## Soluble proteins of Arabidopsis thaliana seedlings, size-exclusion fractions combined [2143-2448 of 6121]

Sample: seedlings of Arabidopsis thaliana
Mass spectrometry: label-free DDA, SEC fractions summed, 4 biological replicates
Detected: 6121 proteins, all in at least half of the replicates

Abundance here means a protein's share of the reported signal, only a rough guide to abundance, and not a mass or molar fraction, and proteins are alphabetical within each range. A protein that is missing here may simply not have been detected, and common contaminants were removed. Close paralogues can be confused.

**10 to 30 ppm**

| gene name | protein id | protein |
| --- | --- | --- |
| AAE13 | Q8H151 | Malonate--CoA ligase |
| ABH1 | Q9SIU2 | Nuclear cap-binding protein subunit 1 |
| ADT3 | Q9ZUY3 | Arogenate dehydratase 3, chloroplastic |
| AHP3 | Q9SAZ5 | Histidine-containing phosphotransfer protein 3 |
| AIR12 | Q94BT2 | Auxin-induced in root cultures protein 12 |
| ALAAT2 | Q9LDV4 | Alanine aminotransferase 2, mitochondrial |
| APF2 | Q9LNJ3 | Aspartyl protease family protein 2 |
| APX6 | Q8GY91 | Putative L-ascorbate peroxidase 6 |
| APXT | Q42593 | L-ascorbate peroxidase T, chloroplastic |
| ARP2 | P22738 | Large ribosomal subunit protein uL3y |
| ASA2 | P32069 | Anthranilate synthase alpha subunit 2, chloroplastic |
| AT1G04530.1 | AT1G04530.1 | Tetratricopeptide repeat (TPR)-like superfamily protein |
| At1g09740 | AT1G09740 | Adenine nucleotide alpha hydrolases-like superfamily protein |
| At1g10310 | Q9SY73 | NADPH-dependent pterin aldehyde reductase |
| At1g12800 | AT1G12800 | Nucleic acid-binding, OB-fold-like protein |
| At1g14650 | Q8RXF1 | Probable splicing factor 3A subunit 1 |
| AT1G15860 | AT1G15860 | Domain of unknown function (DUF298) |
| AT1G17100.1 | AT1G17100.1 | SOUL heme-binding family protein |
| At1g21680 | AT1G21680 | DPP6 N-terminal domain-like protein |
| At1g22060 | AT1G22060 | LOCATED IN: vacuole |
| At1g26160 | AT1G26160 | Metal-dependent phosphohydrolase |
| At1g27530 | Q9SXC8 | Ubiquitin-fold modifier-conjugating enzyme 1 |
| At1g30760 | Q93ZA3 | Monolignol oxidoreductase AtBBE-like 13 |
| At1g31160 | AT1G31160 | HISTIDINE TRIAD NUCLEOTIDE-BINDING 2 |
| At1g50920 | Q9C6I8 | Nucleolar GTP-binding protein 1 |
| At1g51560 | AT1G51560 | Pyridoxamine 5-phosphate oxidase family protein |
| At1g51730 | AT1G51730 | Ubiquitin-conjugating enzyme family protein |
| AT1G52510 | AT1G52510 | alpha/beta-Hydrolases superfamily protein |
| At1g59950 | AT1G59950 | NAD(P)-linked oxidoreductase superfamily protein |
| AT1G70490.3 | AT1G70490.3 | Ras-related small GTP-binding family protein |
| At1g71840 | AT1G71840 | transducin family protein / WD-40 repeat family protein |
| At1g74320 | Q8L518 | Probable choline kinase 2 |
| At1g77060 | O49290 | Carboxyvinyl-carboxyphosphonate phosphorylmutase, chloroplastic |
| At2g02400 | AT2G02400 | NAD(P)-binding Rossmann-fold superfamily protein |
| AT2G04039.2 | AT2G04039.2 | unknown protein |
| AT2G13150.1 | AT2G13150.1 | Basic-leucine zipper (bZIP) transcription factor family protein |
| At2g14880 | AT2G14880 | SWIB/MDM2 domain superfamily protein |
| At2g16790 | Q9SLE0 | Gluconokinase |
| At2g20690 | AT2G20690 | lumazine-binding family protein |
| AT2G23820 | AT2G23820 | Metal-dependent phosphohydrolase |
| At2g30105 | P0C895 | LRR repeats and ubiquitin-like domain-containing protein At2g30105 |
| At2g31350 | Q9SID3 | Hydroxyacylglutathione hydrolase 2, mitochondrial |
| AT2G32850 | AT2G32850 | Protein kinase superfamily protein |
| At2g33845 | AT2G33845 | Nucleic acid-binding, OB-fold-like protein |
| At2g39270 | Q84JF7 | Probable adenylate kinase 6, chloroplastic |
| At2g43945 | AT2G43945 | unknown protein |
| At2g44760 | AT2G44760 | Domain of unknown function (DUF3598) |
| At2g44920 | O22160 | Thylakoid lumenal 15 kDa protein 1, chloroplastic |
| AT3G01850 | AT3G01850 | Aldolase-type TIM barrel family protein |
| AT3G04710 | AT3G04710 | ankyrin repeat family protein |
| AT3G12080 | AT3G12080 | GTP-binding family protein |
| At3g12760 | AT3G12760 | Defective in cullin neddylation protein |
| At3g15260 | Q9LDA7 | Probable protein phosphatase 2C 39 |
| At3g15290 | AT3G15290 | 3-hydroxyacyl-CoA dehydrogenase family protein |
| At3g16530 | Q9LK72 | Lectin-like protein At3g16530 |
| At3g16850 | AT3G16850 | Pectin lyase-like superfamily protein |
| At3g18270 | AT3G18270 | cytochrome P450, family 77, subfamily A, polypeptide 5 pseudogene |
| AT3G19000 | AT3G19000 | 2-oxoglutarate (2OG) and Fe(II)-dependent oxygenase superfamily protein |
| At3g19740 | AT3G19740 | P-loop containing nucleoside triphosphate hydrolases superfamily protein |
| At3g19990 | AT3G19990 | unknown protein |
| At3g20820 | AT3G20820 | Leucine-rich repeat (LRR) family protein |
| AT3G44620 | AT3G44620 | protein tyrosine phosphatases |
| At3g51660 | AT3G51660 | Tautomerase/MIF superfamily protein |
| At3g53970 | Q9M330 | Probable proteasome inhibitor |
| AT3G59870.1 | AT3G59870.1 | unknown protein |
| At3g62110 | AT3G62110 | Pectin lyase-like superfamily protein |
| At3g63000 | Q9LYC2 | NPL4-like protein 1 |
| At4g02480 | AT4G02480 | AAA-type ATPase family protein |
| AT4G03200 | AT4G03200 | catalytics |
| At4g09620 | AT4G09620 | Mitochondrial transcription termination factor family protein |
| AT4G12790 | AT4G12790 | P-loop containing nucleoside triphosphate hydrolases superfamily protein |
| AT4G13730 | AT4G13730 | Ypt/Rab-GAP domain of gyp1p superfamily protein |
| AT4G14000.1 | AT4G14000.1 | Putative methyltransferase family protein |
| At4g14930 | AT4G14930 | Survival protein SurE-like phosphatase/nucleotidase |
| At4g16800 | F4JML5 | Probable enoyl-CoA hydratase 2, mitochondrial |
| At4g17650 | AT4G17650 | Polyketide cyclase / dehydrase and lipid transport protein |
| At4g18970 | Q93YW8 | GDSL esterase/lipase At4g18970 |
| At4g20840 | Q9SVG3 | Berberine bridge enzyme-like 21 |
| AT4G24380 | AT4G24380 | INVOLVED IN: 10-formyltetrahydrofolate biosynthetic process, folic acid and derivative biosynthetic process |
| At4g26220 | Q9C5D7 | Probable caffeoyl-CoA O-methyltransferase At4g26220 |
| At4g26870 | Q8H104 | Aspartate--tRNA ligase 1, cytoplasmic |
| At4g29700 | AT4G29700 | Alkaline-phosphatase-like family protein |
| At4g30620 | Q9M098 | Nucleoid-associated protein At4g30620, chloroplastic |
| At4g31140 | Q9M088 | Glucan endo-1,3-beta-glucosidase 5 |
| At4g31790 | O81769 | Probable diphthine methyl ester synthase |
| At4g32285 | Q8S9J8 | Probable clathrin assembly protein At4g32285 |
| At4g36390 | Q8H0V1 | CDK5RAP1-like protein |
| AT4G38930 | AT4G38930 | Ubiquitin fusion degradation UFD1 family protein |
| AT5G02740 | AT5G02740 | Ribosomal protein S24e family protein |
| At5g03430 | AT5G03430 | phosphoadenosine phosphosulfate (PAPS) reductase family protein |
| At5g04520 | AT5G04520 | Protein of unknown function DUF455 |
| At5g15810 | Q9LFU5 | tRNA (guanine(26)-N(2))-dimethyltransferase 1 |
| AT5G16280.1 | AT5G16280.1 | Tetratricopeptide repeat (TPR)-like superfamily protein |
| At5g16810 | AT5G16810 | Protein kinase superfamily protein |
| At5g18400 | Q8L7Z3 | Anamorsin homolog |
| At5g19680 | Q84WJ9 | Protein phosphatase 1 regulatory inhibitor subunit PPP1R7 homolog |
| AT5G20160 | AT5G20160 | Ribosomal protein L7Ae/L30e/S12e/Gadd45 family protein |
| At5g23250 | Q8LAD2 | Succinate--CoA ligase [ADP-forming] subunit alpha-2, mitochondrial |
| AT5G26880 | AT5G26880 | AGAMOUS-like 26 |
| At5g27450 | P46086 | Mevalonate kinase |
| At5g28740 | AT5G28740 | Tetratricopeptide repeat (TPR)-like superfamily protein |
| AT5G37780.1 | AT5G37780.1 | calmodulin 1 |
| At5g39590 | AT5G39590 | TLD-domain containing nucleolar protein |
| At5g42220 | AT5G42220 | Ubiquitin-like superfamily protein |
| At5g49980 | Q9LTX2 | Transport inhibitor response 1-like protein |
| At5g52840 | Q9FLX7 | Probable NADH dehydrogenase [ubiquinone] 1 alpha subcomplex subunit 5, mitochondrial |
| AT5G54750 | AT5G54750 | Transport protein particle (TRAPP) component |
| At5g63100 | AT5G63100 | S-adenosyl-L-methionine-dependent methyltransferases superfamily protein |
| At5g64430 | AT5G64430 | Octicosapeptide/Phox/Bem1p family protein |
| AT5G65760.1 | AT5G65760.1 | Serine carboxypeptidase S28 family protein |
| At5g65950 | AT5G65950 | FUNCTIONS IN: molecular_function unknown |
| At5g66470 | Q8VZ74 | GTPase ERA-like, chloroplastic |
| At5g67290 | AT5G67290 | FAD-dependent oxidoreductase family protein |
| ATG3 | Q0WWQ1 | Autophagy-related protein 3 |
| ATPC | Q96250 | ATP synthase subunit gamma, mitochondrial |
| B''ALPHA | Q9XGR4 | Serine/threonine protein phosphatase 2A regulatory subunit B''alpha |
| BCCP2 | Q9LLC1 | Biotin carboxyl carrier protein of acetyl-CoA carboxylase 2, chloroplastic |
| BGLU44 | Q9LV33 | Beta-glucosidase 44 |
| BGLU46 | O80690 | Beta-glucosidase 46 |
| BIG1 | F4JSZ5 | Brefeldin A-inhibited guanine nucleotide-exchange protein 1 |
| BSD2 | Q9SN73 | Protein BUNDLE SHEATH DEFECTIVE 2, chloroplastic |
| BSL3 | Q9SHS7 | Serine/threonine-protein phosphatase BSL3 |
| CBF5 | Q9LD90 | H/ACA ribonucleoprotein complex subunit 4 |
| CDC48D | Q9SCN8 | Cell division control protein 48 homolog D |
| CHI-B | P19171 | Basic endochitinase B |
| CKA2 | Q08466 | Casein kinase II subunit alpha-2 |
| CM1 | P42738 | Chorismate mutase 1, chloroplastic |
| COG5 | Q9C9V9 | Conserved oligomeric Golgi complex subunit 5 |
| COG7 | Q9FGN0 | Conserved oligomeric Golgi complex subunit 7 |
| COX5B-1 | Q9LW15 | Cytochrome c oxidase subunit 5b-1, mitochondrial |
| CPN60B4 | Q9C667 | Chaperonin 60 subunit beta 4, chloroplastic |
| CRR6 | O82258 | Protein CHLORORESPIRATORY REDUCTION 6, chloroplastic |
| CRR7 | Q9FL87 | Protein CHLORORESPIRATORY REDUCTION 7, chloroplastic |
| CSD3 | Q9FK60 | Superoxide dismutase [Cu-Zn] 3 |
| CSE | Q9C942 | Caffeoylshikimate esterase |
| CSN7 | Q94JU3 | COP9 signalosome complex subunit 7 |
| CSP1 | O65639 | Cold shock protein 1 |
| CSP3 | Q94C69 | Cold shock domain-containing protein 3 |
| CSP4 | Q38896 | Cold shock domain-containing protein 4 |
| CTPA2 | O23614 | Carboxyl-terminal-processing peptidase 2, chloroplastic |
| CUL4 | Q8LGH4 | Cullin-4 |
| CXE4 | Q9FX93 | Probable carboxylesterase 4, mitochondrial |
| CXE7 | Q9ZQ91 | Probable carboxylesterase 7 |
| CYP97B3 | O23365 | Cytochrome P450 97B3, chloroplastic |
| CYSD1 | Q9S6Z7 | Bifunctional L-3-cyanoalanine synthase/cysteine synthase D1 |
| D2HGDH | O23240 | D-2-hydroxyglutarate dehydrogenase, mitochondrial |
| DAPB1 | O80574 | 4-hydroxy-tetrahydrodipicolinate reductase 1, chloroplastic |
| DGR2 | Q94F20 | Protein DUF642 L-GALACTONO-1,4-LACTONE-RESPONSIVE GENE 2 |
| DRP1E | Q9FNX5 | Phragmoplastin DRP1E |
| DRP2B | Q9LQ55 | Dynamin-2B |
| DRP3A | Q8S944 | Dynamin-related protein 3A |
| DUT | Q9STG6 | Deoxyuridine 5'-triphosphate nucleotidohydrolase |
| E1-BETA-2 | O64688 | Pyruvate dehydrogenase E1 component subunit beta-3, chloroplastic |
| EIF2A | Q9FE78 | Eukaryotic translation initiation factor 2 subunit alpha |
| EIF4B3 | Q9SZP8 | Eukaryotic translation initiation factor 4B3 |
| EIF4G | Q76E23 | Eukaryotic translation initiation factor 4G |
| EMB1796 | Q9M3A8 | Pentatricopeptide repeat-containing protein At3g49240, mitochondrial |
| EMB2761 | F4IFC5 | Threonine--tRNA ligase, chloroplastic/mitochondrial 2 |
| ERD7 | O48832 | Protein EARLY-RESPONSIVE TO DEHYDRATION 7, chloroplastic |
| FAMT | Q9FYC4 | Farnesoic acid carboxyl-O-methyltransferase |
| FKFBP | Q9MB58 | 6-phosphofructo-2-kinase/fructose-2,6-bisphosphatase |
| FLA7 | Q9SJ81 | Fasciclin-like arabinogalactan protein 7 |
| FLA9 | Q9ZWA8 | Fasciclin-like arabinogalactan protein 9 |
| FLN1 | Q9M394 | Fructokinase-like 1, chloroplastic |
| FLN2 | F4I0K2 | Fructokinase-like 2, chloroplastic |
| FMOGS-OX1 | Q9SS04 | Flavin-containing monooxygenase FMO GS-OX1 |
| FTRA1 | Q9FHL4 | Ferredoxin-thioredoxin reductase subunit A1, chloroplastic |
| FTSZ2-2 | Q9LXJ0 | Cell division protein FtsZ homolog 2-2, chloroplastic |
| GAPCP2 | Q5E924 | Glyceraldehyde-3-phosphate dehydrogenase GAPCP2, chloroplastic |
| GAT1 | Q9SEU7 | Thioredoxin M3, chloroplastic |
| GER1 | O49213 | GDP-L-fucose synthase 1 |
| GET3B | A1L4Y1 | ATPase GET3B |
| GGT3 | Q9M0G0 | Glutathione hydrolase 3 |
| GLN1-5 | Q8GXW5 | Glutamine synthetase cytosolic isozyme 1-5 |
| GNAT7 | Q94AC8 | GCN5-related N-acetyltransferase 7, chloroplastic |
| GSTU16 | Q9XIF8 | Glutathione S-transferase U16 |
| GSTU7 | Q9ZW24 | Glutathione S-transferase U7 |
| HAG2 | Q9FJT8 | Histone acetyltransferase type B catalytic subunit |
| HAG3 | Q93ZR1 | Elongator complex protein 3 |
| HCS1 | Q9SL92 | Biotin--protein ligase 1, chloroplastic |
| HDT4 | Q9M4T3 | Histone deacetylase HDT4 |
| HISN7 | Q6NPM8 | Bifunctional phosphatase IMPL2, chloroplastic |
| HMT-2 | Q9M1W4 | Homocysteine S-methyltransferase 2 |
| HPD | P93836 | 4-hydroxyphenylpyruvate dioxygenase |
| HTR2/At1g13370/At5g65350 | P59226 | Histone H3.1 |
| HY2 | Q9SR43 | Phytochromobilin:ferredoxin oxidoreductase, chloroplastic |
| IJ | Q9LDY9 | Protein Iojap, chloroplastic |
| IMPA6 | Q9FWY7 | Importin subunit alpha-6 |
| INVA | Q9FXA8 | Alkaline/neutral invertase A, mitochondrial |
| INVD | F4I2X9 | Probable alkaline/neutral invertase D |
| IPK2b | Q9FLT2 | Inositol polyphosphate multikinase beta |
| ISA1 | O04196 | Isoamylase 1, chloroplastic |
| ISPD | P69834 | 2-C-methyl-D-erythritol 4-phosphate cytidylyltransferase, chloroplastic |
| ITPK4 | O80568 | Inositol 1,3,4-trisphosphate 5/6-kinase 4 |
| KDSA2 | Q6NQL4 | 2-dehydro-3-deoxyphosphooctonate aldolase 2 |
| KIN5D | Q9LZU5 | Kinesin-like protein KIN-5D |
| LIF2 | Q9ASP6 | Heterogeneous nuclear ribonucleoprotein Q |
| LIP2 | Q9SXP7 | Octanoyltransferase LIP2, mitochondrial |
| LSF1 | F4J117 | Phosphoglucan phosphatase LSF1, chloroplastic |
| LSF2 | Q9SRK5 | Phosphoglucan phosphatase LSF2, chloroplastic |
| LYM2 | O23006 | LysM domain-containing GPI-anchored protein 2 |
| MAGO | O23676 | Protein mago nashi homolog |
| MDC12.19 | Q6GKV1 | Protein GET4 |
| MES1 | Q8S8S9 | Methylesterase 1 |
| MOCS2 | O22827 | Molybdopterin synthase catalytic subunit |
| MORF2 | O22793 | Multiple organellar RNA editing factor 2, chloroplastic |
| MTACP2 | O80800 | Acyl carrier protein 2, mitochondrial |
| MURE | F4I3P9 | UDP-N-acetylmuramoyl-L-alanyl-D-glutamate--2,6-diaminopimelate ligase MurE homolog, chloroplastic |
| NAGLU | Q9FNA3 | Alpha-N-acetylglucosaminidase |
| NAPRT2 | Q84WV8 | Nicotinate phosphoribosyltransferase 2 |
| NAS1 | Q9FF79 | Nicotianamine synthase 1 |
| NIFU2 | Q93W20 | NifU-like protein 2, chloroplastic |
| NIFU3 | Q84RQ7 | NifU-like protein 3, chloroplastic |
| NIFU4 | Q9LIG6 | NifU-like protein 4, mitochondrial |
| NRPB11 | Q38859 | DNA-directed RNA polymerases II, IV and V subunit 11 |
| NSN1 | Q9M8Z5 | Guanine nucleotide-binding protein-like NSN1 |
| NTR1 | Q39243 | Thioredoxin reductase 1, mitochondrial |
| NUDT25 | Q9C6Z2 | Nudix hydrolase 25 |
| NUP50A | Q9C829 | Nuclear pore complex protein NUP50A |
| OBAP2A | Q941A4 | Oil body-associated protein 2A |
| OBGL | Q8L7L0 | GTP-binding protein OBGC, chloroplastic |
| P2 | Q39173 | NADP-dependent alkenal double bond reductase P2 |
| PA200 | F4JC97 | Proteasome activator subunit 4 |
| PAF2 | O23712 | Proteasome subunit alpha type-1-B |
| PAO5 | Q9SU79 | Probable polyamine oxidase 5 |
| PAP17 | Q9SCX8 | Purple acid phosphatase 17 |
| PER1 | O04005 | 1-Cys peroxiredoxin PER1 |
| PEX7 | Q9XF57 | Peroxisome biogenesis protein 7 |
| PFD5 | P57742 | Prefoldin subunit 5 |
| PFD6 | Q2HIK4 | Prefoldin subunit 6 |
| PFK4 | Q9FKG3 | ATP-dependent 6-phosphofructokinase 4, chloroplastic |
| PIFI | Q9LVZ5 | Protein POST-ILLUMINATION CHLOROPHYLL FLUORESCENCE INCREASE, chloroplastic |
| PMAT1 | Q940Z5 | Phenolic glucoside malonyltransferase 1 |
| PME51 | Q9LXD9 | Probable pectinesterase/pectinesterase inhibitor 51 |
| PP2A1 | Q07099 | Serine/threonine-protein phosphatase PP2A-1 catalytic subunit |
| PPA3 | O82793 | Soluble inorganic pyrophosphatase 3 |
| PPI1 | O23144 | Proton pump-interactor 1 |
| PREP2 | Q8VY06 | Presequence protease 2, chloroplastic/mitochondrial |
| PRP19A | Q94BR4 | Pre-mRNA-processing factor 19 homolog 1 |
| PRP19B | O22785 | Pre-mRNA-processing factor 19 homolog 2 |
| PSBQ2 | Q41932 | Oxygen-evolving enhancer protein 3-2, chloroplastic |
| PSL4 | Q9FM96 | Glucosidase 2 subunit beta |
| PSRP6 | Q9FKP0 | Large ribosomal subunit protein cL38 |
| PTEN2A | Q9LT75 | Phosphatidylinositol 3,4,5-trisphosphate 3-phosphatase and protein-tyrosine-phosphatase PTEN2A |
| PUX4 | Q8RWU7 | Plant UBX domain-containing protein 4 |
| PYD2 | Q9FMP3 | Dihydropyrimidinase |
| PYL2 | O80992 | Abscisic acid receptor PYL2 |
| PYL4 | O80920 | Abscisic acid receptor PYL4 |
| QQT2 | Q8W586 | GPN-loop GTPase QQT2 |
| RABG3F | Q9LS94 | Ras-related protein RABG3f |
| RBG3 | Q9FNR1 | Glycine-rich RNA-binding protein 3, mitochondrial |
| RBP47B | Q0WW84 | Polyadenylate-binding protein RBP47B |
| RBP47B' | Q8VXZ9 | Polyadenylate-binding protein RBP47B' |
| RD29A | Q06738 | Low-temperature-induced 78 kDa protein |
| REP | Q8LLD4 | Rab escort protein 1 |
| RFC3 | Q948R9 | Protein REGULATOR OF FATTY ACID COMPOSITION 3, chloroplastic |
| RGGB | O23593 | RGG repeats nuclear RNA binding protein B |
| RH50 | Q8GUG7 | DEAD-box ATP-dependent RNA helicase 50 |
| RIBA2 | Q6NLQ7 | Monofunctional riboflavin biosynthesis protein RIBA 2, chloroplastic |
| RNP1 | Q8W034 | Heterogeneous nuclear ribonucleoprotein 1 |
| RPL13AD | Q9FKC0 | Large ribosomal subunit protein uL13w |
| RPL18B | P42791 | Large ribosomal subunit protein eL18y |
| RPL27B | Q8LCL3 | Large ribosomal subunit protein eL27y |
| rpl32 | P61847 | Large ribosomal subunit protein bL32c |
| RPL5B | P49227 | Large ribosomal subunit protein uL18y |
| RPN8B | Q9C774 | 26S proteasome non-ATPase regulatory subunit 7 homolog B |
| RPS27D | Q8L953 | Small ribosomal subunit protein eS27w |
| RPS29A | Q680P8 | Small ribosomal subunit protein uS14z/uS14y/uS14x |
| RPT4B | Q9MAK9 | 26S proteasome regulatory subunit S10B homolog B |
| S-ACP-DES4/S-ACP-DES2 | Q9M880 | Stearoyl-[acyl-carrier-protein] 9-desaturase 4, chloroplastic |
| SAL3 | Q8GY63 | Probable 3'(2'),5'-bisphosphate nucleotidase 3 |
| SAR1A | O04834 | Small COPII coat GTPase SAR1A |
| SAT3 | Q39218 | Serine acetyltransferase 3, mitochondrial |
| SCPL29 | Q949Q7 | Serine carboxypeptidase-like 29 |
| SEC23D | Q9ZQH3 | Protein transport protein SEC23 D |
| SEC23E | Q9LUG1 | Protein transport protein SEC23 E |
| SEC3A/SEC3B | Q9SX85 | Exocyst complex component SEC3A |
| SEC6 | Q94AI6 | Exocyst complex component SEC6 |
| SGPP | Q9ZVJ5 | Haloacid dehalogenase-like hydrolase domain-containing protein Sgpp |
| SPMS | Q94BN2 | Spermine synthase |
| SPS3 | Q5HZ00 | Solanesyl diphosphate synthase 3, chloroplastic/mitochondrial |
| SRK2D | Q39192 | Serine/threonine-protein kinase SRK2D |
| SRP14 | O04421 | Signal recognition particle 14 kDa protein |
| SRP19 | Q943Z6 | Signal recognition particle 19 kDa protein |
| SS4 | Q0WVX5 | Probable starch synthase 4, chloroplastic/amyloplastic |
| TH2 | F4KFT7 | Bifunctional TH2 protein, mitochondrial |
| THF1 | Q9SKT0 | Protein THYLAKOID FORMATION 1, chloroplastic |
| THY-1 | Q05762 | Bifunctional dihydrofolate reductase-thymidylate synthase 1 |
| TIC22L | F4J469 | Protein TIC 22-like, chloroplastic |
| TOPP8 | O82734 | Serine/threonine-protein phosphatase PP1 isozyme 8 |
| TRS120 | Q9FY61 | Trafficking protein particle complex II-specific subunit 120 homolog |
| TSB2 | P25269 | Tryptophan synthase beta chain 2, chloroplastic |
| TTL | Q9LVM5 | Uric acid degradation bifunctional protein TTL |
| TUBA1 | P11139 | Tubulin alpha-1 chain |
| U2A' | P43333 | U2 small nuclear ribonucleoprotein A' |
| UGT71C5 | Q9FE68 | UDP-glycosyltransferase 71C5 |
| UGT73B1 | Q8VZE9 | UDP-glycosyltransferase 73B1 |
| UGT85A1 | Q9SK82 | UDP-glycosyltransferase 85A1 |
| UGT87A2 | O64733 | UDP-glycosyltransferase 87A2 |
| UGT92A1 | Q9LXV0 | UDP-glycosyltransferase 92A1 |
| UKL4 | O65583 | Uridine kinase-like protein 4 |
| VPS54 | F4JT76 | Vacuolar protein sorting-associated protein 54, chloroplastic |
| VSR4 | Q56ZQ3 | Vacuolar-sorting receptor 4 |
| WEB1 | O48724 | Protein WEAK CHLOROPLAST MOVEMENT UNDER BLUE LIGHT 1 |
| WPP2 | Q9C500 | WPP domain-containing protein 2 |
| YBEY | Q8L5Z4 | Endoribonuclease YBEY, chloroplastic |